## Proteins captured by the XO44 kinase probe in human MV4-11 leukemia cells (rows 1–244 of 732)

XO44 is a cell-permeable, promiscuous kinase probe that covalently labels the conserved catalytic lysine in the ATP pocket of many protein kinases. Human MV4-11 acute myeloid leukemia cells were treated with XO44 or with vehicle only. Labelled proteins were then click-tagged with biotin, pulled down on streptavidin beads and identified by mass spectrometry. Comparing the two shows which proteins the probe captures above the background of non-specific bead binding.

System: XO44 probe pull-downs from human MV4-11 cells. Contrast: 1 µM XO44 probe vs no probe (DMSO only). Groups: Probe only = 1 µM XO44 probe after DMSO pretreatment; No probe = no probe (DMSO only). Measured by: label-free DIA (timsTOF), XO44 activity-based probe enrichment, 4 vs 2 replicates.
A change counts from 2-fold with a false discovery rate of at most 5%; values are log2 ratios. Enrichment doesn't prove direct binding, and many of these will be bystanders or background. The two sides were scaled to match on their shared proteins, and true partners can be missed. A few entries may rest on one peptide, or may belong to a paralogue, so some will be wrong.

Of 2653 proteins compared, 732 were enriched.

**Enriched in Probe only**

| symbol | accession | protein name | log2 ratio | consistent replicates | q |
| --- | --- | --- | --- | --- | --- |
| BTK | Q06187 | Tyrosine-protein kinase BTK | +6.9 | 4/4 | 2e-05 |
| PRKAA1 | Q13131 | 5'-AMP-activated protein kinase catalytic subunit alpha-1 | +6.5 | 4/4 | 7e-06 |
| CDK4 | P11802 | Cyclin-dependent kinase 4 | +6.4 | 4/4 | 3e-05 |
| SRC | P12931 | Proto-oncogene tyrosine-protein kinase Src | +6.2 | 4/4 | 2e-05 |
| CDK6 | Q00534 | Cyclin-dependent kinase 6 | +5.9 | 4/4 | 7e-06 |
| LIMK1 | P53667 | LIM domain kinase 1 | +5.9 | 4/4 | 1e-05 |
| YES1 | P07947 | Tyrosine-protein kinase Yes | +5.8 | 4/4 | 0.0001 |
| CDK13 | Q14004 | Cyclin-dependent kinase 13 | +5.8 | 4/4 | 3e-06 |
| RPS6KA3 | P51812 | Ribosomal protein S6 kinase alpha-3 | +5.8 | 4/4 | 0.0001 |
| AURKB | Q96GD4 | Aurora kinase B | +5.6 | 4/4 | 1e-05 |
| CDK9 | P50750 | Cyclin-dependent kinase 9 | +5.3 | 4/4 | 9e-06 |
| HSD17B12 | Q53GQ0 | Very-long-chain 3-oxoacyl-CoA reductase | +5.3 | 4/4 | 3e-06 |
| SYK | P43405 | Tyrosine-protein kinase SYK | +5.1 | 4/4 | 0.001 |
| EIF2AK2 | P19525 | Interferon-induced, double-stranded RNA-activated protein kinase | +5.1 | 4/4 | 8e-05 |
| MAP2K2 | P36507 | Dual specificity mitogen-activated protein kinase kinase 2 | +5.1 | 4/4 | 9e-05 |
| PTK2B | Q14289 | Protein-tyrosine kinase 2-beta | +5.0 | 4/4 | 0.0001 |
| SEC23IP | Q9Y6Y8 | SEC23-interacting protein | +5.0 | 4/4 | 4e-06 |
| CES1 | P23141 | Liver carboxylesterase 1 | +4.9 | 4/4 | 7e-06 |
| PAK2 | Q13177 | Serine/threonine-protein kinase PAK 2 | +4.8 | 4/4 | 2e-06 |
| SDR39U1 | Q9NRG7 | Epimerase family protein SDR39U1 | +4.7 | 4/4 | 3e-06 |
| MAP3K4 | Q9Y6R4 | Mitogen-activated protein kinase kinase kinase 4 | +4.7 | 4/4 | 3e-06 |
| MAP2K1 | Q02750 | Dual specificity mitogen-activated protein kinase kinase 1 | +4.7 | 4/4 | 9e-06 |
| RPS6KA4 | O75676 | Ribosomal protein S6 kinase alpha-4 | +4.6 | 4/4 | 0.006 |
| NEK9 | Q8TD19 | Serine/threonine-protein kinase Nek9 | +4.6 | 4/4 | 2e-06 |
| STK3 | Q13188 | Serine/threonine-protein kinase 3 | +4.5 | 4/4 | 8e-06 |
| CSK | P41240 | Tyrosine-protein kinase CSK | +4.5 | 4/4 | 8e-05 |
| FABP5 | Q01469 | Fatty acid-binding protein 5 | +4.4 | 4/4 | 7e-06 |
| CDK2 | P24941 | Cyclin-dependent kinase 2 | +4.4 | 4/4 | 7e-06 |
| MAPK12 | P53778 | Mitogen-activated protein kinase 12 | +4.3 | 4/4 | 0.02 |
| STK38 | Q15208 | Serine/threonine-protein kinase 38 | +4.2 | 4/4 | 0.0004 |
| STK10 | O94804 | Serine/threonine-protein kinase 10 | +4.1 | 4/4 | 0.0006 |
| CDK1 | P06493 | Cyclin-dependent kinase 1 | +3.9 | 4/4 | 8e-05 |
| HCK | P08631 | Tyrosine-protein kinase HCK | +3.8 | 4/4 | 5e-05 |
| MAPK1 | P28482 | Mitogen-activated protein kinase 1 | +3.8 | 4/4 | 7e-06 |
| CPT2 | P23786 | Carnitine O-palmitoyltransferase 2, mitochondrial | +3.7 | 4/4 | 3e-06 |
| CDK7 | P50613 | Cyclin-dependent kinase 7 | +3.6 | 4/4 | 0.0002 |
| PFKP | Q01813 | ATP-dependent 6-phosphofructokinase, platelet type | +3.6 | 4/4 | 3e-05 |
| HNRNPDL | O14979 | Heterogeneous nuclear ribonucleoprotein D-like | +3.5 | 4/4 | 0.002 |
| ME2 | P23368 | NAD-dependent malic enzyme, mitochondrial | +3.5 | 4/4 | 0.0002 |
| PIK3C3 | Q8NEB9 | Phosphatidylinositol 3-kinase catalytic subunit type 3 | +3.2 | 4/4 | 0.0002 |
| FAH | P16930 | Fumarylacetoacetase | +3.2 | 4/4 | 1e-05 |
| OSBP | P22059 | Oxysterol-binding protein 1 | +3.1 | 4/4 | 8e-05 |
| JAK1 | P23458 | Tyrosine-protein kinase JAK1 | +3.0 | 4/4 | 3e-05 |
| PFKL | P17858 | ATP-dependent 6-phosphofructokinase, liver type | +2.9 | 4/4 | 3e-05 |
| GSK3A | P49840 | Glycogen synthase kinase-3 alpha | +2.9 | 4/4 | 0.0003 |
| HNRNPH3 | P31942 | Heterogeneous nuclear ribonucleoprotein H3 | +2.7 | 4/4 | 0.0001 |
| RBM14 | Q96PK6 | RNA-binding protein 14 | +2.6 | 4/4 | 7e-06 |
| KHSRP | Q92945 | Far upstream element-binding protein 2 | +2.5 | 4/4 | 8e-06 |
| ROCK2 | O75116 | Rho-associated protein kinase 2 | +2.5 | 4/4 | 0.0002 |
| HNRNPC | P07910 | Heterogeneous nuclear ribonucleoproteins C1/C2 | +2.5 | 4/4 | 0.002 |
| CLPTM1 | O96005 | Putative lipid scramblase CLPTM1 | +2.5 | 4/4 | 9e-05 |
| HNRNPL | P14866 | Heterogeneous nuclear ribonucleoprotein L | +2.5 | 4/4 | 1e-05 |
| SLC16A3 | O15427 | Monocarboxylate transporter 4 | +2.4 | 4/4 | 1e-05 |
| HLA-B | P01889 | HLA class I histocompatibility antigen, B alpha chain | +2.4 | 4/4 | 0.0001 |
| SCCPDH | Q8NBX0 | Saccharopine dehydrogenase-like oxidoreductase | +2.4 | 4/4 | 0.0002 |
| PSMA7 | O14818 | Proteasome subunit alpha type-7 | +2.3 | 4/4 | 2e-05 |
| SYNCRIP | O60506 | Heterogeneous nuclear ribonucleoprotein Q | +2.3 | 4/4 | 0.001 |
| PSMB4 | P28070 | Proteasome subunit beta type-4 | +2.3 | 4/4 | 2e-05 |
| CYC1 | P08574 | Cytochrome c1, heme protein, mitochondrial | +2.3 | 4/4 | 0.0008 |
| TSPO | TSPO |  | +2.3 | 4/4 | 5e-05 |
| NUDT21 | O43809 | Cleavage and polyadenylation specificity factor subunit 5 | +2.3 | 4/4 | 0.006 |
| ATP5F1B | P06576 | ATP synthase F(1) complex subunit beta, mitochondrial | +2.3 | 4/4 | 0.0003 |
| PIK3CD | O00329 | Phosphatidylinositol 4,5-bisphosphate 3-kinase catalytic subunit delta isoform | +2.3 | 4/4 | 0.0003 |
| GAK | O14976 | Cyclin-G-associated kinase | +2.2 | 4/4 | 0.0004 |
| HNRNPUL1 | Q9BUJ2 | Heterogeneous nuclear ribonucleoprotein U-like protein 1 | +2.2 | 4/4 | 4e-05 |
| LSM12 | Q3MHD2 | Protein LSM12 | +2.2 | 4/4 | 8e-05 |
| NIT2 | Q9NQR4 | Omega-amidase NIT2 | +2.2 | 4/4 | 0.0009 |
| HNRNPUL2 | Q1KMD3 | Heterogeneous nuclear ribonucleoprotein U-like protein 2 | +2.2 | 4/4 | 6e-05 |
| MRPL46 | Q9H2W6 | Large ribosomal subunit protein mL46 | +2.1 | 4/4 | 0.0007 |
| TGFB1 | P01137 | Transforming growth factor beta-1 proprotein | +2.1 | 4/4 | 0.0002 |
| PAPOLA | P51003 | Poly(A) polymerase alpha | +2.1 | 4/4 | 3e-05 |
| HNRNPA2B1 | P22626 | Heterogeneous nuclear ribonucleoproteins A2/B1 | +2.1 | 4/4 | 7e-05 |
| EWSR1 | Q01844 | RNA-binding protein EWS | +2.1 | 4/4 | 0.0001 |
| ATAD3A | Q9NVI7 | ATPase family AAA domain-containing protein 3A | +2.1 | 4/4 | 3e-05 |
| TYK2 | P29597 | Non-receptor tyrosine-protein kinase TYK2 | +2.1 | 4/4 | 0.002 |
| ILF3 | Q12906 | Interleukin enhancer-binding factor 3 | +2.1 | 4/4 | 0.0006 |
| CLUH | O75153 | Clustered mitochondria protein homolog | +2.1 | 4/4 | 0.0005 |
| MATR3 | P43243 | Matrin-3 | +2.0 | 4/4 | 2e-05 |
| HNRNPD | Q14103 | Heterogeneous nuclear ribonucleoprotein D0 | +2.0 | 4/4 | 0.0003 |
| HNRNPAB | Q99729 | Heterogeneous nuclear ribonucleoprotein A/B | +2.0 | 4/4 | 0.003 |
| PRKACG | P22612 | cAMP-dependent protein kinase catalytic subunit gamma | +2.0 | 4/4 | 0.0003 |
| PABPC4 | Q13310 | Polyadenylate-binding protein 4 | +2.0 | 4/4 | 0.002 |
| HNRNPH2 | P55795 | Heterogeneous nuclear ribonucleoprotein H2 | +2.0 | 4/4 | 0.0004 |
| HNRNPR | O43390 | Heterogeneous nuclear ribonucleoprotein R | +1.9 | 4/4 | 0.006 |
| SRSF9 | Q13242 | Serine/arginine-rich splicing factor 9 | +1.9 | 4/4 | 0.0001 |
| LSM6 | P62312 | U6 snRNA-associated Sm-like protein LSm6 | +1.9 | 4/4 | 0.0001 |
| PIP4K2A | P48426 | Phosphatidylinositol 5-phosphate 4-kinase type-2 alpha | +1.9 | 4/4 | 0.0001 |
| DDX5 | P17844 | Probable ATP-dependent RNA helicase DDX5 | +1.9 | 4/4 | 0.0005 |
| LARP1 | Q6PKG0 | La-related protein 1 | +1.9 | 4/4 | 2e-05 |
| MAP2K3 | P46734 | Dual specificity mitogen-activated protein kinase kinase 3 | +1.9 | 4/4 | 8e-05 |
| HNRNPA3 | P51991 | Heterogeneous nuclear ribonucleoprotein A3 | +1.9 | 4/4 | 0.002 |
| PRDX3 | P30048 | Thioredoxin-dependent peroxide reductase, mitochondrial | +1.8 | 4/4 | 0.01 |
| SORD | Q00796 | Sorbitol dehydrogenase | +1.8 | 4/4 | 0.0009 |
| FUS | P35637 | RNA-binding protein FUS | +1.8 | 4/4 | 0.002 |
| YLPM1 | P49750 | YLP motif-containing protein 1 | +1.8 | 4/4 | 8e-05 |
| KHDRBS1 | Q07666 | KH domain-containing, RNA-binding, signal transduction-associated protein 1 | +1.8 | 4/4 | 0.0009 |
| CPSF7 | Q8N684 | Cleavage and polyadenylation specificity factor subunit 7 | +1.7 | 4/4 | 4e-05 |
| ACAD9 | Q9H845 | Complex I assembly factor ACAD9, mitochondrial | +1.7 | 4/4 | 8e-05 |
| FADS1 | O60427 | Acyl-CoA (8-3)-desaturase | +1.7 | 4/4 | 0.01 |
| DDX17 | Q92841 | Probable ATP-dependent RNA helicase DDX17 | +1.7 | 4/4 | 0.0004 |
| HSPA5 | P11021 | Endoplasmic reticulum chaperone BiP | +1.7 | 4/4 | 0.0003 |
| MAP3K1 | Q13233 | Mitogen-activated protein kinase kinase kinase 1 | +1.7 | 4/4 | 0.003 |
| GRK2 | P25098 | Beta-adrenergic receptor kinase 1 | +1.7 | 4/4 | 0.0002 |
| APMAP | Q9HDC9 | Adipocyte plasma membrane-associated protein | +1.7 | 4/4 | 6e-05 |
| CPOX | P36551 | Oxygen-dependent coproporphyrinogen-III oxidase, mitochondrial | +1.7 | 4/4 | 0.007 |
| RBM8A | Q9Y5S9 | RNA-binding protein 8A | +1.7 | 4/4 | 0.0002 |
| FUBP1 | Q96AE4 | Far upstream element-binding protein 1 | +1.6 | 4/4 | 0.0004 |
| SMC1A | Q14683 | Structural maintenance of chromosomes protein 1A | +1.6 | 4/4 | 3e-05 |
| EMD | P50402 | Emerin | +1.6 | 4/4 | 0.001 |
| RABGGTB | P53611 | Geranylgeranyl transferase type-2 subunit beta | +1.6 | 4/4 | 0.0003 |
| NT5DC2 | Q9H857 | 5'-nucleotidase domain-containing protein 2 | +1.6 | 4/4 | 0.002 |
| CPT1A | P50416 | Carnitine O-palmitoyltransferase 1, liver isoform | +1.6 | 4/4 | 0.0002 |
| ITGAL | P20701 | Integrin alpha-L | +1.6 | 4/4 | 0.0003 |
| MT-CO2 | P00403 | Cytochrome c oxidase subunit 2 | +1.6 | 4/4 | 0.0004 |
| ISG15 | P05161 | Ubiquitin-like protein ISG15 | +1.6 | 4/4 | 5e-05 |
| S100A6 | P06703 | Protein S100-A6 | +1.6 | 4/4 | 0.0002 |
| PSMB1 | P20618 | Proteasome subunit beta type-1 | +1.6 | 4/4 | 0.0004 |
| HNRNPF | P52597 | Heterogeneous nuclear ribonucleoprotein F | +1.6 | 4/4 | 0.0007 |
| GOLGA3 | Q08378 | Golgin subfamily A member 3 | +1.6 | 4/4 | 0.0004 |
| HNRNPU | Q00839 | Heterogeneous nuclear ribonucleoprotein U | +1.6 | 4/4 | 0.0001 |
| FUCA1 | P04066 | Tissue alpha-L-fucosidase | +1.6 | 4/4 | 0.0009 |
| TARBP1 | Q13395 | tRNA (guanosine(18)-2'-O)-methyltransferase TARBP1 | +1.6 | 4/4 | 0.0002 |

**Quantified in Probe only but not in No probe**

| gene | accession | name | replicates detected |
| --- | --- | --- | --- |
| LYN | P07948 | Tyrosine-protein kinase Lyn | 4/4 |
| IRAK4 | Q9NWZ3 | Interleukin-1 receptor-associated kinase 4 | 4/4 |
| MAP4K5 | Q9Y4K4 | Mitogen-activated protein kinase kinase kinase kinase 5 | 4/4 |
| SGK3 | Q96BR1 | Serine/threonine-protein kinase Sgk3 | 4/4 |
| AKT1 | P31749 | RAC-alpha serine/threonine-protein kinase | 4/4 |
| AXL | P30530 | Tyrosine-protein kinase receptor UFO | 4/4 |
| MAPKAPK5 | Q8IW41 | MAP kinase-activated protein kinase 5 | 4/4 |
| CLK2 | P49760 | Dual specificity protein kinase CLK2 | 4/4 |
| FGR | P09769 | Tyrosine-protein kinase Fgr | 4/4 |
| PITPNC1 | Q9UKF7 | Cytoplasmic phosphatidylinositol transfer protein 1 | 4/4 |
| FER | P16591 | Tyrosine-protein kinase Fer | 4/4 |
| IRAK1 | P51617 | Interleukin-1 receptor-associated kinase 1 | 4/4 |
| CLK3 | P49761 | Dual specificity protein kinase CLK3 | 4/4 |
| EIF2AK4 | Q9P2K8 | eIF-2-alpha kinase GCN2 | 4/4 |
| LATS1 | O95835 | Serine/threonine-protein kinase LATS1 | 4/4 |
| MAP3K7 | O43318 | Mitogen-activated protein kinase kinase kinase 7 | 4/4 |
| DENND1C | Q8IV53 | DENN domain-containing protein 1C | 4/4 |
| CDK11A | Q9UQ88 | Cyclin-dependent kinase 11A | 4/4 |
| TLK2 | Q86UE8 | Serine/threonine-protein kinase tousled-like 2 | 4/4 |
| ZGPAT | Q8N5A5 | Zinc finger CCCH-type with G patch domain-containing protein | 4/4 |
| CDK11B | P21127 | Cyclin-dependent kinase 11B | 4/4 |
| MAP3K2 | Q9Y2U5 | Mitogen-activated protein kinase kinase kinase 2 | 4/4 |
| STK38L | Q9Y2H1 | Serine/threonine-protein kinase 38-like | 4/4 |
| MPV17 | P39210 | Mitochondrial inner membrane protein Mpv17 | 4/4 |
| SLC25A32 | Q9H2D1 | Solute carrier family 25 member 32 | 4/4 |
| RIPK1 | Q13546 | Receptor-interacting serine/threonine-protein kinase 1 | 4/4 |
| SLC25A44 | Q96H78 | Solute carrier family 25 member 44 | 4/4 |
| AKR1C2 | P52895 | Aldo-keto reductase family 1 member C2 | 4/4 |
| CAMKK2 | Q96RR4 | Calcium/calmodulin-dependent protein kinase kinase 2 | 4/4 |
| SLC22A15 | Q8IZD6 | Solute carrier family 22 member 15 | 4/4 |
| NKD2 | Q969F2 | Protein naked cuticle homolog 2 | 4/4 |
| MAP4K4 | O95819 | Mitogen-activated protein kinase kinase kinase kinase 4 | 4/4 |
| DSTYK | Q6XUX3 | Dual serine/threonine and tyrosine protein kinase | 4/4 |
| CHEK2 | O96017 | Serine/threonine-protein kinase Chk2 | 4/4 |
| FTO | Q9C0B1 | Alpha-ketoglutarate-dependent dioxygenase FTO | 4/4 |
| MAP3K11 | Q16584 | Mitogen-activated protein kinase kinase kinase 11 | 4/4 |
| HELZ | P42694 | Probable helicase with zinc finger domain | 4/4 |
| MASTL | Q96GX5 | Serine/threonine-protein kinase greatwall | 4/4 |
| CES3 | Q6UWW8 | Carboxylesterase 3 | 4/4 |
| PKMYT1 | Q99640 | Membrane-associated tyrosine- and threonine-specific cdc2-inhibitory kinase | 4/4 |
| PTK6 | Q13882 | Protein-tyrosine kinase 6 | 4/4 |
| EIF2B2 | P49770 | Translation initiation factor eIF2B subunit beta | 4/4 |
| NEK1 | Q96PY6 | Serine/threonine-protein kinase Nek1 | 4/4 |
| MGLL | Q99685 | Monoglyceride lipase | 4/4 |
| ULK3 | Q6PHR2 | Serine/threonine-protein kinase ULK3 | 4/4 |
| SDCBP | O00560 | Syntenin-1 | 4/4 |
| CSNK1G2 | P78368 | Casein kinase I isoform gamma-2 | 4/4 |
| CSNK2A2 | P19784 | Casein kinase II subunit alpha' | 4/4 |
| SIK2 | Q9H0K1 | Serine/threonine-protein kinase SIK2 | 4/4 |
| ABHD6 | Q9BV23 | Monoacylglycerol lipase ABHD6 | 4/4 |
| UHMK1 | Q8TAS1 | Serine/threonine-protein kinase Kist | 4/4 |
| SLC66A2 | Q8N2U9 | Solute carrier family 66 member 2 | 4/4 |
| CYP1A1 | P04798 | Cytochrome P450 1A1 | 4/4 |
| PXMP2 | Q9NR77 | Peroxisomal membrane protein 2 | 4/4 |
| CD209 | Q9NNX6 | CD209 antigen | 4/4 |
| BNIP1 | Q12981 | Vesicle transport protein SEC20 | 4/4 |
| CLK1 | P49759 | Dual specificity protein kinase CLK1 | 4/4 |
| PAK4 | O96013 | Serine/threonine-protein kinase PAK 4 | 4/4 |
| STK36 | Q9NRP7 | Serine/threonine-protein kinase 36 | 4/4 |
| MATK | P42679 | Megakaryocyte-associated tyrosine-protein kinase | 4/4 |
| NUDT6 | P53370 | Nucleoside diphosphate-linked moiety X motif 6 | 4/4 |
| RBM3 | P98179 | RNA-binding protein 3 | 4/4 |
| STRADA | Q7RTN6 | STE20-related kinase adapter protein alpha | 4/4 |
| ATAD2B | Q9ULI0 | ATPase family AAA domain-containing protein 2B | 4/4 |
| WDR37 | Q9Y2I8 | WD repeat-containing protein 37 | 4/4 |
| CDK10 | Q15131 | Cyclin-dependent kinase 10 | 4/4 |
| MISP3 | Q96FF7 | Uncharacterized protein MISP3 | 4/4 |
| QSER1 | Q2KHR3 | Glutamine and serine-rich protein 1 | 4/4 |
| PIP4K2C | Q8TBX8 | Phosphatidylinositol 5-phosphate 4-kinase type-2 gamma | 4/4 |
| CXXC1 | Q9P0U4 | CXXC-type zinc finger protein 1 | 4/4 |
| DYRK1B | Q9Y463 | Dual specificity tyrosine-phosphorylation-regulated kinase 1B | 4/4 |
| NEK2 | P51955 | Serine/threonine-protein kinase Nek2 | 4/4 |
| OXA1L | Q15070 | Mitochondrial inner membrane protein OXA1L | 4/4 |
| CAMK1D | Q8IU85 | Calcium/calmodulin-dependent protein kinase type 1D | 4/4 |
| CAMK2G | Q13555 | Calcium/calmodulin-dependent protein kinase type II subunit gamma | 4/4 |
| PRKAB1 | Q9Y478 | 5'-AMP-activated protein kinase subunit beta-1 | 4/4 |
| PTPRA | P18433 | Receptor-type tyrosine-protein phosphatase alpha | 4/4 |
| MERTK | Q12866 | Tyrosine-protein kinase Mer | 4/4 |
| STARD7 | Q9NQZ5 | StAR-related lipid transfer protein 7, mitochondrial | 4/4 |
| TTK | P33981 | Dual specificity protein kinase TTK | 4/4 |
| ARHGAP27 | Q6ZUM4 | Rho GTPase-activating protein 27 | 4/4 |
| SYVN1 | Q86TM6 | E3 ubiquitin-protein ligase synoviolin | 4/4 |
| MAPK7 | Q13164 | Mitogen-activated protein kinase 7 | 4/4 |
| AHR | P35869 | Aryl hydrocarbon receptor | 4/4 |
| MAPK4 | P31152 | Mitogen-activated protein kinase 4 | 4/4 |
| GCC1 | Q96CN9 | GRIP and coiled-coil domain-containing protein 1 | 4/4 |
| ZC3H13 | Q5T200 | Zinc finger CCCH domain-containing protein 13 | 4/4 |
| GTSE1 | Q9NYZ3 | G2 and S phase-expressed protein 1 | 4/4 |
| HIPK1 | Q86Z02 | Homeodomain-interacting protein kinase 1 | 4/4 |
| IFIT1 | P09914 | Antiviral innate immune response effector IFIT1 | 4/4 |
| MARK4 | Q96L34 | MAP/microtubule affinity-regulating kinase 4 | 4/4 |
| AKAP8 | O43823 | A-kinase anchor protein 8 | 4/4 |
| COQ8B | Q96D53 | Atypical kinase COQ8B, mitochondrial | 4/4 |
| HERPUD2 | Q9BSE4 | Homocysteine-responsive endoplasmic reticulum-resident ubiquitin-like domain member 2 protein | 4/4 |
| PRKX | P51817 | cAMP-dependent protein kinase catalytic subunit PRKX | 4/4 |
| ABL2 | P42684 | Tyrosine-protein kinase ABL2 | 4/4 |
| ABCC4 | O15439 | ATP-binding cassette sub-family C member 4 | 4/4 |
| PHF3 | Q92576 | PHD finger protein 3 | 4/4 |
| DVL2 | O14641 | Segment polarity protein dishevelled homolog DVL-2 | 4/4 |
| TYRO3 | Q06418 | Tyrosine-protein kinase receptor TYRO3 | 4/4 |
| AKAP8L | Q9ULX6 | A-kinase anchor protein 8-like | 4/4 |
| IKBKE | Q14164 | Inhibitor of nuclear factor kappa-B kinase subunit epsilon | 4/4 |
| MARK3 | P27448 | MAP/microtubule affinity-regulating kinase 3 | 4/4 |
| ABHD4 | Q8TB40 | (Lyso)-N-acylphosphatidylethanolamine lipase | 4/4 |
| CTNNA1 | P35221 | Catenin alpha-1 | 4/4 |
| BICD2 | Q8TD16 | Protein bicaudal D homolog 2 | 4/4 |
| PAFAH2 | Q99487 | Platelet-activating factor acetylhydrolase 2, cytoplasmic | 4/4 |
| ETV6 | P41212 | Transcription factor ETV6 | 4/4 |
| WEE1 | P30291 | Wee1-like protein kinase | 4/4 |
| RFX1 | P22670 | MHC class II regulatory factor RFX1 | 4/4 |
| GRK6 | P43250 | G protein-coupled receptor kinase 6 | 4/4 |
| PREPL | Q4J6C6 | Prolyl endopeptidase-like | 4/4 |
| SIPA1L3 | O60292 | Signal-induced proliferation-associated 1-like protein 3 | 4/4 |
| LSM14A | Q8ND56 | Protein LSM14 homolog A | 4/4 |
| MAP4K3 | Q8IVH8 | Mitogen-activated protein kinase kinase kinase kinase 3 | 4/4 |
| STK39 | Q9UEW8 | STE20/SPS1-related proline-alanine-rich protein kinase | 4/4 |
| PCYOX1L | Q8NBM8 | Prenylcysteine oxidase 1-like | 4/4 |
| TEX2 | Q8IWB9 | Testis-expressed protein 2 | 4/4 |
| RAI1 | Q7Z5J4 | Retinoic acid-induced protein 1 | 4/4 |
| SNRK | Q9NRH2 | SNF-related serine/threonine-protein kinase | 4/4 |
| PRCP | P42785 | Lysosomal Pro-X carboxypeptidase | 4/4 |
| CLK4 | Q9HAZ1 | Dual specificity protein kinase CLK4 | 4/4 |

Protein kinases from many families lead the list, including SRC-family and other tyrosine kinases (BTK, SRC, YES1, SYK, LYN), cyclin-dependent kinases (CDK4, CDK6, CDK9, CDK13) and MAP kinase pathway members (MAP2K1, MAP2K2). A few non-kinases, such as HSD17B12, CES1 and FABP5, are also strongly enriched, likely through reactive lysines or nucleotide-binding sites. Histones are lower in the probe-treated pull-downs, consistent with their being non-specific bead binders.